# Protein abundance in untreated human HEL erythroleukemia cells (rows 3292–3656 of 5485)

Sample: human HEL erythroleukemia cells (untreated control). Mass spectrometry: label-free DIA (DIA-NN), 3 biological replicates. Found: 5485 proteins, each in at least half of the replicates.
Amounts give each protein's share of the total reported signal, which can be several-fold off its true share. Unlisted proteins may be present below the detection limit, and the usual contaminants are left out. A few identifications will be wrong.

| gene | accession | protein name | abundance (ppm) |
| --- | --- | --- | --- |
| UTP25 | Q68CQ4 | U3 small nucleolar RNA-associated protein 25 homolog | 39 |
| RPS6KA5 | O75582 | Ribosomal protein S6 kinase alpha-5 | 39 |
| FAM98A | Q8NCA5 | Protein FAM98A | 39 |
| RNF220 | Q5VTB9 | E3 ubiquitin-protein ligase RNF220 | 39 |
| POLB | P06746 | DNA polymerase beta | 39 |
| SUN2 | Q9UH99 | SUN domain-containing protein 2 | 39 |
| DYNLT1 | P63172 | Dynein light chain Tctex-type 1 | 39 |
| PTDSS2 | Q9BVG9 | Phosphatidylserine synthase 2 | 39 |
| RBCK1 | Q9BYM8 | RanBP-type and C3HC4-type zinc finger-containing protein 1 | 39 |
| ATXN7L3B | Q96GX2 | Ataxin-7-like protein 3B | 39 |
| UHRF1 | Q96T88 | E3 ubiquitin-protein ligase UHRF1 | 39 |
| CDC123 | O75794 | Translation initiation factor eIF2 assembly protein | 39 |
| AKAP8L | Q9ULX6 | A-kinase anchor protein 8-like | 38 |
| AURKA | O14965 | Aurora kinase A | 38 |
| CTNND1 | O60716 | Catenin delta-1 | 38 |
| CCDC59 | Q9P031 | Thyroid transcription factor 1-associated protein 26 | 38 |
| STX12 | Q86Y82 | Syntaxin-12 | 38 |
| CWF19L1 | Q69YN2 | CWF19-like protein 1 | 38 |
| KIF21A | Q7Z4S6 | Kinesin-like protein KIF21A | 38 |
| TAF10 | Q12962 | Transcription initiation factor TFIID subunit 10 | 38 |
| TGOLN2 | O43493 | Trans-Golgi network integral membrane protein 2 | 38 |
| PBX2 | P40425 | Pre-B-cell leukemia transcription factor 2 | 38 |
| HDHD3 | Q9BSH5 | Haloacid dehalogenase-like hydrolase domain-containing protein 3 | 38 |
| VPS33B | Q9H267 | Vacuolar protein sorting-associated protein 33B | 38 |
| PGGT1B | P53609 | Geranylgeranyl transferase type-1 subunit beta | 38 |
| PPM1A | P35813 | Protein phosphatase 1A | 38 |
| PSME3IP1 | Q9GZU8 | PSME3-interacting protein | 38 |
| LZIC | Q8WZA0 | Protein LZIC | 38 |
| ISCA1 | Q9BUE6 | Iron-sulfur cluster assembly 1 homolog, mitochondrial | 38 |
| WWC2 | Q6AWC2 | Protein WWC2 | 38 |
| WDR75 | Q8IWA0 | WD repeat-containing protein 75 | 38 |
| RGS14 | O43566 | Regulator of G-protein signaling 14 | 38 |
| STRIP1 | Q5VSL9 | Striatin-interacting protein 1 | 38 |
| TRRAP | Q9Y4A5 | Transformation/transcription domain-associated protein | 38 |
| ATF1 | P18846 | Cyclic AMP-dependent transcription factor ATF-1 | 38 |
| DYNC1LI2 | O43237 | Cytoplasmic dynein 1 light intermediate chain 2 | 38 |
| PPP4R2 | Q9NY27 | Serine/threonine-protein phosphatase 4 regulatory subunit 2 | 38 |
| NSRP1 | Q9H0G5 | Nuclear speckle splicing regulatory protein 1 | 38 |
| PPP4C | P60510 | Serine/threonine-protein phosphatase 4 catalytic subunit | 38 |
| TOM1L1 | O75674 | TOM1-like protein 1 | 38 |
| UBE4B | O95155 | Ubiquitin conjugation factor E4 B | 38 |
| UAP1 | Q16222 | UDP-N-acetylhexosamine pyrophosphorylase | 38 |
| VEZF1 | Q14119 | Vascular endothelial zinc finger 1 | 38 |
| BABAM1 | Q9NWV8 | BRISC and BRCA1-A complex member 1 | 38 |
| MIA2 | Q96PC5 | Melanoma inhibitory activity protein 2 | 38 |
| WDR37 | Q9Y2I8 | WD repeat-containing protein 37 | 38 |
| MYO6 | Q9UM54 | Unconventional myosin-VI | 38 |
| MRPL13 | Q9BYD1 | Large ribosomal subunit protein uL13m | 38 |
| DOHH | Q9BU89 | Deoxyhypusine hydroxylase | 38 |
| MFSD6 | Q6ZSS7 | Major facilitator superfamily domain-containing protein 6 | 38 |
| NADSYN1 | Q6IA69 | Glutamine-dependent NAD(+) synthetase | 38 |
| TOX4 | O94842 | TOX high mobility group box family member 4 | 38 |
| CDIPT | O14735 | CDP-diacylglycerol--inositol 3-phosphatidyltransferase | 38 |
| PDPR | Q8NCN5 | Pyruvate dehydrogenase phosphatase regulatory subunit, mitochondrial | 38 |
| HAUS6 | Q7Z4H7 | HAUS augmin-like complex subunit 6 | 38 |
| UBE4A | Q14139 | Ubiquitin conjugation factor E4 A | 38 |
| PDE6D | O43924 | Retinal rod rhodopsin-sensitive cGMP 3',5'-cyclic phosphodiesterase subunit delta | 38 |
| DNAJB6 | O75190 | DnaJ homolog subfamily B member 6 | 38 |
| UBE3C | Q15386 | Ubiquitin-protein ligase E3C | 38 |
| ZNF598 | Q86UK7 | E3 ubiquitin-protein ligase ZNF598 | 38 |
| NLE1 | Q9NVX2 | Notchless protein homolog 1 | 38 |
| CKMT1A | P12532 | Creatine kinase U-type, mitochondrial | 38 |
| CTTN | Q14247 | Src substrate cortactin | 37 |
| UTP11 | Q9Y3A2 | Probable U3 small nucleolar RNA-associated protein 11 | 37 |
| EIF4E2 | O60573 | Eukaryotic translation initiation factor 4E type 2 | 37 |
| WASF1 | Q92558 | Actin-binding protein WASF1 | 37 |
| BUD23 | O43709 | 18S rRNA (guanine-N(7))-methyltransferase | 37 |
| IRF3 | Q14653 | Interferon regulatory factor 3 | 37 |
| TFIP11 | Q9UBB9 | Tuftelin-interacting protein 11 | 37 |
| TBC1D13 | Q9NVG8 | TBC1 domain family member 13 | 37 |
| TNFAIP2 | Q03169 | Tumor necrosis factor alpha-induced protein 2 | 37 |
| TRAM1 | Q15629 | Translocating chain-associated membrane protein 1 | 37 |
| EEF1A2 | Q05639 | Elongation factor 1-alpha 2 | 37 |
| SV2A | Q7L0J3 | Synaptic vesicle glycoprotein 2A | 37 |
| POP1 | Q99575 | Ribonucleases P/MRP protein subunit POP1 | 37 |
| KHDC4 | Q7Z7F0 | KH homology domain-containing protein 4 | 37 |
| RRN3 | Q9NYV6 | RNA polymerase I-specific transcription initiation factor RRN3 | 37 |
| RPS19BP1 | Q86WX3 | Active regulator of SIRT1 | 37 |
| NECAP2 | Q9NVZ3 | Adaptin ear-binding coat-associated protein 2 | 37 |
| ECD | O95905 | Protein ecdysoneless homolog | 37 |
| CCNB2 | O95067 | G2/mitotic-specific cyclin-B2 | 37 |
| LYRM7 | Q5U5X0 | Complex III assembly factor LYRM7 | 37 |
| SEC24B | O95487 | Protein transport protein Sec24B | 37 |
| NCOR2 | Q9Y618 | Nuclear receptor corepressor 2 | 37 |
| CDC37L1 | Q7L3B6 | Hsp90 co-chaperone Cdc37-like 1 | 37 |
| NBAS | A2RRP1 | NBAS subunit of NRZ tethering complex | 37 |
| GON7 | Q9BXV9 | EKC/KEOPS complex subunit GON7 | 37 |
| KNTC1 | P50748 | Kinetochore-associated protein 1 | 37 |
| HDDC2 | Q7Z4H3 | 5'-deoxynucleotidase HDDC2 | 37 |
| PRMT3 | O60678 | Protein arginine N-methyltransferase 3 | 37 |
| NOM1 | Q5C9Z4 | Nucleolar MIF4G domain-containing protein 1 | 37 |
| URI1 | O94763 | Unconventional prefoldin RPB5 interactor 1 | 37 |
| CDK4 | P11802 | Cyclin-dependent kinase 4 | 37 |
| GYPC | P04921 | Glycophorin-C | 37 |
| PCID2 | Q5JVF3 | PCI domain-containing protein 2 | 37 |
| AP1S1 | P61966 | AP-1 complex subunit sigma-1A | 37 |
| GNPNAT1 | Q96EK6 | Glucosamine 6-phosphate N-acetyltransferase | 37 |
| CNOT9 | Q92600 | CCR4-NOT transcription complex subunit 9 | 37 |
| ARHGAP18 | Q8N392 | Rho GTPase-activating protein 18 | 37 |
| CYFIP2 | Q96F07 | Cytoplasmic FMR1-interacting protein 2 | 37 |
| WASHC4 | Q2M389 | WASH complex subunit 4 | 37 |
| OAS3 | Q9Y6K5 | 2'-5'-oligoadenylate synthase 3 | 37 |
| DBR1 | Q9UK59 | Lariat debranching enzyme | 36 |
| HYAL3 | O43820 | Hyaluronidase-3 | 36 |
| ROCK2 | O75116 | Rho-associated protein kinase 2 | 36 |
| LEMD3 | Q9Y2U8 | Inner nuclear membrane protein Man1 | 36 |
| LRIF1 | Q5T3J3 | Ligand-dependent nuclear receptor-interacting factor 1 | 36 |
| Mgu | P10746 | Uroporphyrinogen-III synthase | 36 |
| URB1 | O60287 | Nucleolar pre-ribosomal-associated protein 1 | 36 |
| DHPS | P49366 | Deoxyhypusine synthase | 36 |
| RACGAP1 | Q9H0H5 | Rac GTPase-activating protein 1 | 36 |
| QRSL1 | Q9H0R6 | Glutamyl-tRNA(Gln) amidotransferase subunit A, mitochondrial | 36 |
| RAB24 | Q969Q5 | Ras-related protein Rab-24 | 36 |
| EZH2 | Q15910 | Histone-lysine N-methyltransferase EZH2 | 36 |
| TJP2 | Q9UDY2 | Tight junction protein 2 | 36 |
| PDK1 | Q15118 | [Pyruvate dehydrogenase (acetyl-transferring)] kinase isozyme 1, mitochondrial | 36 |
| GIT1 | Q9Y2X7 | ARF GTPase-activating protein GIT1 | 36 |
| RMND1 | Q9NWS8 | Required for meiotic nuclear division protein 1 homolog | 36 |
| NSL1 | Q96IY1 | Kinetochore-associated protein NSL1 homolog | 36 |
| SNF8 | Q96H20 | Vacuolar-sorting protein SNF8 | 36 |
| PDE5A | O76074 | cGMP-specific 3',5'-cyclic phosphodiesterase | 36 |
| YIF1B | Q5BJH7 | Protein YIF1B | 36 |
| RANBP3 | Q9H6Z4 | Ran-binding protein 3 | 36 |
| TMEM63B | Q5T3F8 | Mechanosensitive cation channel TMEM63B | 36 |
| MRPL41 | Q8IXM3 | Large ribosomal subunit protein mL41 | 36 |
| CKAP2 | Q8WWK9 | Cytoskeleton-associated protein 2 | 36 |
| POLR3E | Q9NVU0 | DNA-directed RNA polymerase III subunit RPC5 | 36 |
| SCAF11 | Q99590 | Protein SCAF11 | 36 |
| RNF149 | Q8NC42 | E3 ubiquitin-protein ligase RNF149 | 36 |
| PRKD2 | Q9BZL6 | Serine/threonine-protein kinase D2 | 36 |
| RRAGC/RRAGD | Q9HB90 | Ras-related GTP-binding protein C | 36 |
| ST3GAL2 | Q16842 | CMP-N-acetylneuraminate-beta-galactosamide-alpha-2,3-sialyltransferase 2 | 36 |
| LPCAT1 | Q8NF37 | Lysophosphatidylcholine acyltransferase 1 | 36 |
| ISCU | Q9H1K1 | Iron-sulfur cluster assembly enzyme ISCU | 36 |
| IDH3G | P51553 | Isocitrate dehydrogenase [NAD] subunit gamma, mitochondrial | 36 |
| ITM2B | Q9Y287 | Integral membrane protein 2B | 36 |
| ARID2 | Q68CP9 | AT-rich interactive domain-containing protein 2 | 36 |
| CLCC1 | Q96S66 | Chloride channel CLIC-like protein 1 | 36 |
| OXSM | Q9NWU1 | 3-oxoacyl-[acyl-carrier-protein] synthase, mitochondrial | 36 |
| RNF181 | Q9P0P0 | E3 ubiquitin-protein ligase RNF181 | 36 |
| ANKFY1 | Q9P2R3 | Rabankyrin-5 | 36 |
| BAG4 | O95429 | BAG family molecular chaperone regulator 4 | 36 |
| ARIH1 | Q9Y4X5 | E3 ubiquitin-protein ligase ARIH1 | 36 |
| UBE2G1 | P62253 | Ubiquitin-conjugating enzyme E2 G1 | 36 |
| PBRM1 | Q86U86 | Protein polybromo-1 | 36 |
| MAPK3 | P27361 | Mitogen-activated protein kinase 3 | 36 |
| GATC | O43716 | Glutamyl-tRNA(Gln) amidotransferase subunit C, mitochondrial | 36 |
| NCF4 | Q15080 | Neutrophil cytosol factor 4 | 36 |
| NFIC | P08651 | Nuclear factor 1 C-type | 36 |
| NBDY | A0A0U1RRE5 | Negative regulator of P-body association | 36 |
| GPALPP1 | Q8IXQ4 | GPALPP motifs-containing protein 1 | 36 |
| HERC1 | Q15751 | Probable E3 ubiquitin-protein ligase HERC1 | 36 |
| AAGAB | Q6PD74 | Alpha- and gamma-adaptin-binding protein p34 | 36 |
| GADD45GIP1 | Q8TAE8 | Large ribosomal subunit protein mL64 | 36 |
| TTC39B | Q5VTQ0 | Tetratricopeptide repeat protein 39B | 35 |
| RUSF1 | Q96GQ5 | RUS family member 1 | 35 |
| DNMT3B | Q9UBC3 | DNA (cytosine-5)-methyltransferase 3B | 35 |
| MMAB | Q96EY8 | Corrinoid adenosyltransferase MMAB | 35 |
| MPHOSPH6 | Q99547 | M-phase phosphoprotein 6 | 35 |
| GCDH | Q92947 | Glutaryl-CoA dehydrogenase, mitochondrial | 35 |
| TOR3A | Q9H497 | Torsin-3A | 35 |
| RBIS | Q8N0T1 | Ribosomal biogenesis factor | 35 |
| NSUN5 | Q96P11 | 28S rRNA (cytosine-C(5))-methyltransferase | 35 |
| TIMP1 | P01033 | Metalloproteinase inhibitor 1 | 35 |
| PIP4P1 | Q86T03 | Type 1 phosphatidylinositol 4,5-bisphosphate 4-phosphatase | 35 |
| AGPAT3 | Q9NRZ7 | 1-acyl-sn-glycerol-3-phosphate acyltransferase gamma | 35 |
| RAB34 | Q9BZG1 | Ras-related protein Rab-34 | 35 |
| TIMELESS | Q9UNS1 | Protein timeless homolog | 35 |
| DDX55 | Q8NHQ9 | ATP-dependent RNA helicase DDX55 | 35 |
| XPC | Q01831 | DNA repair protein complementing XP-C cells | 35 |
| FOXK2 | Q01167 | Forkhead box protein K2 | 35 |
| MAIP1 | Q8WWC4 | m-AAA protease-interacting protein 1, mitochondrial | 35 |
| MPC1 | Q9Y5U8 | Mitochondrial pyruvate carrier 1 | 35 |
| VPS52 | Q8N1B4 | Vacuolar protein sorting-associated protein 52 homolog | 35 |
| B4DQZ7 | B4DQZ7 | cDNA FLJ50838, highly similar to Apoptotic chromatin condensation inducer in thenucleus | 35 |
| SNIP1 | Q8TAD8 | Smad nuclear-interacting protein 1 | 35 |
| Q8TCX0 | Q8TCX0 | Delta 2-isopentenyl pyrophosphate transferase-like protein | 35 |
| COMMD5 | Q9GZQ3 | COMM domain-containing protein 5 | 35 |
| BAZ2A | Q9UIF9 | Bromodomain adjacent to zinc finger domain protein 2A | 35 |
| PROS1 | P07225 | Vitamin K-dependent protein S | 35 |
| NSMCE2 | Q96MF7 | E3 SUMO-protein ligase NSE2 | 35 |
| SDF2L1 | Q9HCN8 | Stromal cell-derived factor 2-like protein 1 | 35 |
| AIDA | Q96BJ3 | Axin interactor, dorsalization-associated protein | 35 |
| ISY1 | Q9ULR0 | Pre-mRNA-splicing factor ISY1 homolog | 35 |
| F10 | P00742 | Coagulation factor X | 35 |
| DPP9 | Q86TI2 | Dipeptidyl peptidase 9 | 35 |
| TUT1 | Q9H6E5 | Speckle targeted PIP5K1A-regulated poly(A) polymerase | 35 |
| GLIPR2 | Q9H4G4 | Golgi-associated plant pathogenesis-related protein 1 | 35 |
| MED1 | Q15648 | Mediator of RNA polymerase II transcription subunit 1 | 35 |
| CTSL | P07711 | Procathepsin L | 35 |
| JAK3 | P52333 | Tyrosine-protein kinase JAK3 | 35 |
| TRMT2A | Q8IZ69 | tRNA (uracil-5-)-methyltransferase homolog A | 35 |
| MAP4K4 | O95819 | Mitogen-activated protein kinase kinase kinase kinase 4 | 35 |
| RHOF | Q9HBH0 | Rho-related GTP-binding protein RhoF | 35 |
| MSL1 | Q68DK7 | Male-specific lethal 1 homolog | 35 |
| RAD50 | Q92878 | DNA repair protein RAD50 | 35 |
| ZNF593 | O00488 | Zinc finger protein 593 | 35 |
| MICAL2 | O94851 | [F-actin]-monooxygenase MICAL2 | 35 |
| RNGTT | O60942 | mRNA-capping enzyme | 35 |
| GBA1 | P04062 | Lysosomal acid glucosylceramidase | 35 |
| COL1A1 | P02452 | Collagen alpha-1(I) chain | 34 |
| ZC3H13 | Q5T200 | Zinc finger CCCH domain-containing protein 13 | 34 |
| USP22 | Q9UPT9 | Ubiquitin carboxyl-terminal hydrolase 22 | 34 |
| SYNJ2BP | P57105 | Synaptojanin-2-binding protein | 34 |
| GLG1 | Q92896 | Golgi apparatus protein 1 | 34 |
| CYB5A | P00167 | Cytochrome b5 | 34 |
| PARP10 | Q53GL7 | Protein mono-ADP-ribosyltransferase PARP10 | 34 |
| INF2 | Q27J81 | Inverted formin-2 | 34 |
| GUCY1A1 | Q02108 | Guanylate cyclase soluble subunit alpha-1 | 34 |
| EEF1AKMT2 | Q5JPI9 | EEF1A lysine methyltransferase 2 | 34 |
| EMB | Q6PCB8 | Embigin | 34 |
| HAX1 | O00165 | HCLS1-associated protein X-1 | 34 |
| NLN | Q9BYT8 | Neurolysin, mitochondrial | 34 |
| APOBR | Q0VD83 | Apolipoprotein B receptor | 34 |
| RNF2 | Q99496 | E3 ubiquitin-protein ligase RING2 | 34 |
| YJU2 | Q9BW85 | Splicing factor YJU2 | 34 |
| DDX20 | Q9UHI6 | Probable ATP-dependent RNA helicase DDX20 | 34 |
| PPP1R21 | Q6ZMI0 | Protein phosphatase 1 regulatory subunit 21 | 34 |
| MYO1F | O00160 | Unconventional myosin-If | 34 |
| STX5 | Q13190 | Syntaxin-5 | 34 |
| TPRN | Q4KMQ1 | Taperin | 34 |
| SUN1 | O94901 | SUN domain-containing protein 1 | 34 |
| CHMP1B | Q7LBR1 | Charged multivesicular body protein 1b | 34 |
| GAK | O14976 | Cyclin-G-associated kinase | 34 |
| BAZ1A | Q9NRL2 | Bromodomain adjacent to zinc finger domain protein 1A | 34 |
| WASH6P | Q9NQA3 | WAS protein family homolog 6 | 34 |
| ATG9A | Q7Z3C6 | Autophagy-related protein 9A | 34 |
| ATPAF1 | Q5TC12 | ATP synthase mitochondrial F1 complex assembly factor 1 | 34 |
| CIT | O14578 | Citron Rho-interacting kinase | 34 |
| ANKRD52 | Q8NB46 | Serine/threonine-protein phosphatase 6 regulatory ankyrin repeat subunit C | 34 |
| EML4 | Q9HC35 | Echinoderm microtubule-associated protein-like 4 | 34 |
| SPTA1 | P02549 | Spectrin alpha chain, erythrocytic 1 | 34 |
| SPATS2 | Q86XZ4 | Spermatogenesis-associated serine-rich protein 2 | 34 |
| VMA12 | Q8N511 | Vacuolar ATPase assembly protein VMA12 | 34 |
| CHMP6 | Q96FZ7 | Charged multivesicular body protein 6 | 34 |
| POLD2 | P49005 | DNA polymerase delta subunit 2 | 34 |
| NSMCE3 | Q96MG7 | Non-structural maintenance of chromosomes element 3 homolog | 34 |
| CBL | P22681 | E3 ubiquitin-protein ligase CBL | 34 |
| CDC42BPB | Q9Y5S2 | Serine/threonine-protein kinase MRCK beta | 34 |
| GHDC | Q8N2G8 | GH3 domain-containing protein | 34 |
| SLC25A19 | Q9HC21 | Mitochondrial thiamine pyrophosphate carrier | 34 |
| ZFP91 | Q96JP5 | E3 ubiquitin-protein ligase ZFP91 | 34 |
| PPP4R3B | Q5MIZ7 | Serine/threonine-protein phosphatase 4 regulatory subunit 3B | 34 |
| SEH1L | Q96EE3 | Nucleoporin SEH1 | 34 |
| DIP2B | Q9P265 | Disco-interacting protein 2 homolog B | 34 |
| RBMS1 | P29558 | RNA-binding motif, single-stranded-interacting protein 1 | 34 |
| RRAS | P10301 | Ras-related protein R-Ras | 34 |
| ELP3 | Q9H9T3 | Elongator complex protein 3 | 34 |
| TRAPPC4 | Q9Y296 | Trafficking protein particle complex subunit 4 | 34 |
| STX4 | Q12846 | Syntaxin-4 | 34 |
| LATS1 | O95835 | Serine/threonine-protein kinase LATS1 | 34 |
| MAGEA1 | P43355 | Melanoma-associated antigen 1 | 34 |
| MTG1 | Q9BT17 | Mitochondrial ribosome-associated GTPase 1 | 34 |
| PIK3R1 | P27986 | Phosphatidylinositol 3-kinase regulatory subunit alpha | 34 |
| EEF2K | O00418 | Eukaryotic elongation factor 2 kinase | 34 |
| SUZ12 | Q15022 | Polycomb protein SUZ12 | 34 |
| TMX4 | Q9H1E5 | Thioredoxin-related transmembrane protein 4 | 33 |
| PHF8 | Q9UPP1 | Histone lysine demethylase PHF8 | 33 |
| INTS14 | Q96SY0 | Integrator complex subunit 14 | 33 |
| NUBP1 | P53384 | Cytosolic Fe-S cluster assembly factor NUBP1 | 33 |
| CFDP1 | Q9UEE9 | Craniofacial development protein 1 | 33 |
| BET1L | Q9NYM9 | BET1-like protein | 33 |
| KIF4A | O95239 | Chromosome-associated kinesin KIF4A | 33 |
| ZNF706 | Q9Y5V0 | Zinc finger protein 706 | 33 |
| RYR3 | Q15413 | Ryanodine receptor 3 | 33 |
| OTUD4 | Q01804 | OTU domain-containing protein 4 | 33 |
| IAH1 | Q2TAA2 | Isoamyl acetate-hydrolyzing esterase 1 homolog | 33 |
| BCKDHA | P12694 | 2-oxoisovalerate dehydrogenase subunit alpha, mitochondrial | 33 |
| SPEN | Q96T58 | Msx2-interacting protein | 33 |
| LCMT1 | Q9UIC8 | Leucine carboxyl methyltransferase 1 | 33 |
| MED28 | Q9H204 | Mediator of RNA polymerase II transcription subunit 28 | 33 |
| ASCC2 | Q9H1I8 | Activating signal cointegrator 1 complex subunit 2 | 33 |
| SCO2 | O43819 | Protein SCO2 homolog, mitochondrial | 33 |
| SKA1 | Q96BD8 | SKA complex subunit 1 | 33 |
| PON2 | Q15165 | Serum paraoxonase/arylesterase 2 | 33 |
| FASTKD5 | Q7L8L6 | FAST kinase domain-containing protein 5, mitochondrial | 33 |
| CENPB | P07199 | Major centromere autoantigen B | 33 |
| MRPL48 | Q96GC5 | Large ribosomal subunit protein mL48 | 33 |
| TRAPPC1 | Q9Y5R8 | Trafficking protein particle complex subunit 1 | 33 |
| PPWD1 | Q96BP3 | Peptidylprolyl isomerase domain and WD repeat-containing protein 1 | 33 |
| CLK3 | P49761 | Dual specificity protein kinase CLK3 | 33 |
| ACTR10 | Q9NZ32 | Actin-related protein 10 | 33 |
| SREK1 | Q8WXA9 | Splicing regulatory glutamine/lysine-rich protein 1 | 33 |
| PGP | A6NDG6 | Glycerol-3-phosphate phosphatase | 33 |
| CNOT7 | Q9UIV1 | CCR4-NOT transcription complex subunit 7 | 33 |
| TRUB1 | Q8WWH5 | Pseudouridylate synthase TRUB1 | 33 |
| ATG13 | O75143 | Autophagy-related protein 13 | 33 |
| FANCI | Q9NVI1 | Fanconi anemia group I protein | 33 |
| PLOD1 | Q02809 | Procollagen-lysine,2-oxoglutarate 5-dioxygenase 1 | 33 |
| ZNF346 | Q9UL40 | Zinc finger protein 346 | 33 |
| MRPS15 | P82914 | Small ribosomal subunit protein uS15m | 33 |
| MPC2 | O95563 | Mitochondrial pyruvate carrier 2 | 33 |
| SATB2 | Q9UPW6 | DNA-binding protein SATB2 | 33 |
| FNBP1 | Q96RU3 | Formin-binding protein 1 | 33 |
| GP5 | P40197 | Platelet glycoprotein V | 33 |
| SENP3 | Q9H4L4 | Sentrin-specific protease 3 | 33 |
| RBM42 | Q9BTD8 | RNA-binding protein 42 | 33 |
| KMT2C | Q8NEZ4 | Histone-lysine N-methyltransferase 2C | 33 |
| HEATR6 | Q6AI08 | HEAT repeat-containing protein 6 | 33 |
| CHMP3 | Q9Y3E7 | Charged multivesicular body protein 3 | 33 |
| RPP25L | Q8N5L8 | Ribonuclease P protein subunit p25-like protein | 33 |
| SCAMP4 | Q969E2 | Secretory carrier-associated membrane protein 4 | 33 |
| EXOC7 | Q9UPT5 | Exocyst complex component 7 | 33 |
| MPL | P40238 | Thrombopoietin receptor | 32 |
| STX8 | Q9UNK0 | Syntaxin-8 | 32 |
| TFB1M | Q8WVM0 | Dimethyladenosine transferase 1, mitochondrial | 32 |
| VPS11 | Q9H270 | Vacuolar protein sorting-associated protein 11 homolog | 32 |
| RANBP9 | Q96S59 | Ran-binding protein 9 | 32 |
| EML3 | Q32P44 | Echinoderm microtubule-associated protein-like 3 | 32 |
| GMEB2 | Q9UKD1 | Glucocorticoid modulatory element-binding protein 2 | 32 |
| ACTR1B | P42025 | Beta-centractin | 32 |
| KIDINS220 | Q9ULH0 | Kinase D-interacting substrate of 220 kDa | 32 |
| RAB4A | P20338 | Ras-related protein Rab-4A | 32 |
| DPF2 | Q92785 | Zinc finger protein ubi-d4 | 32 |
| GNL3L | Q9NVN8 | Guanine nucleotide-binding protein-like 3-like protein | 32 |
| WDR44 | Q5JSH3 | WD repeat-containing protein 44 | 32 |
| FKBP15 | Q5T1M5 | FK506-binding protein 15 | 32 |
| PANK4 | Q9NVE7 | 4'-phosphopantetheine phosphatase | 32 |
| PRXL2A | Q9BRX8 | Peroxiredoxin-like 2A | 32 |
| DERA | Q9Y315 | Deoxyribose-phosphate aldolase | 32 |
| BPNT2 | Q9NX62 | Golgi-resident adenosine 3',5'-bisphosphate 3'-phosphatase | 32 |
| PDF | Q9HBH1 | Peptide deformylase, mitochondrial | 32 |
| CLCN7 | P51798 | H(+)/Cl(-) exchange transporter 7 | 32 |
| LRWD1 | Q9UFC0 | Leucine-rich repeat and WD repeat-containing protein 1 | 32 |
| UNG | P13051 | Uracil-DNA glycosylase | 32 |
| TCF25 | Q9BQ70 | Ribosome quality control complex subunit TCF25 | 32 |
| EXOSC2 | Q13868 | Exosome complex component RRP4 | 32 |
| MPIG6B | O95866 | Megakaryocyte and platelet inhibitory receptor G6b | 32 |
| EDARADD | L0R849 | phosphopyruvate hydratase | 32 |
| SLC6A9 | P48067 | Sodium- and chloride-dependent glycine transporter 1 | 32 |
| MINPP1 | Q9UNW1 | Multiple inositol polyphosphate phosphatase 1 | 32 |
| STARD7 | Q9NQZ5 | StAR-related lipid transfer protein 7, mitochondrial | 32 |
| FBXO7 | Q9Y3I1 | F-box only protein 7 | 32 |
| SCRIB | Q14160 | Protein scribble homolog | 32 |
| DCAF8 | Q5TAQ9 | DDB1- and CUL4-associated factor 8 | 32 |
| C9orf40 | Q8IXQ3 | Uncharacterized protein C9orf40 | 32 |
| SNRNP27 | Q8WVK2 | U4/U6.U5 small nuclear ribonucleoprotein 27 kDa protein | 32 |
| BAG3 | O95817 | BAG family molecular chaperone regulator 3 | 32 |
| NDC1 | Q9BTX1 | Nucleoporin NDC1 | 32 |
| CHMP2B | Q9UQN3 | Charged multivesicular body protein 2b | 32 |
| ANLN | Q9NQW6 | Anillin | 32 |
| RASA3 | Q14644 | Ras GTPase-activating protein 3 | 32 |
| TRMT6 | Q9UJA5 | tRNA (adenine(58)-N(1))-methyltransferase non-catalytic subunit TRM6 | 32 |
| CFAP298 | P57076 | Cilia- and flagella-associated protein 298 | 32 |
| POLR2J | P52435 | DNA-directed RNA polymerase II subunit RPB11-a | 32 |
| DYRK1A | Q13627 | Dual specificity tyrosine-phosphorylation-regulated kinase 1A | 32 |
| RNF20 | Q5VTR2 | E3 ubiquitin-protein ligase BRE1A | 32 |
| HDAC3 | O15379 | Histone deacetylase 3 | 32 |
| YIPF3 | Q9GZM5 | Protein YIPF3 | 32 |
| CHCHD4 | Q8N4Q1 | Mitochondrial intermembrane space import and assembly protein 40 | 32 |
| DARS2 | Q6PI48 | Aspartate--tRNA ligase, mitochondrial | 32 |
| PLEKHA2 | Q9HB19 | Pleckstrin homology domain-containing family A member 2 | 32 |
| EXOSC7 | Q15024 | Exosome complex component RRP42 | 32 |
| RIOK2 | Q9BVS4 | Serine/threonine-protein kinase RIO2 | 32 |
| SMARCAL1 | Q9NZC9 | SWI/SNF-related matrix-associated actin-dependent regulator of chromatin subfamily A-like protein 1 | 32 |
| GABPB1 | Q06547 | GA-binding protein subunit beta-1 | 32 |
| BDH1 | Q02338 | D-beta-hydroxybutyrate dehydrogenase, mitochondrial | 32 |
| FYCO1 | Q9BQS8 | FYVE and coiled-coil domain-containing protein 1 | 32 |
| GMFB | P60983 | Glia maturation factor beta | 32 |
| SOS1 | Q07889 | Son of sevenless homolog 1 | 32 |
| AGAP2 | Q99490 | Arf-GAP with GTPase, ANK repeat and PH domain-containing protein 2 | 32 |
| DDX19A | Q9NUU7 | ATP-dependent RNA helicase DDX19A | 31 |
| ZFAND6 | Q6FIF0 | AN1-type zinc finger protein 6 | 31 |
| RBM33 | Q96EV2 | RNA-binding protein 33 | 31 |
| SMPD4 | Q9NXE4 | Sphingomyelin phosphodiesterase 4 | 31 |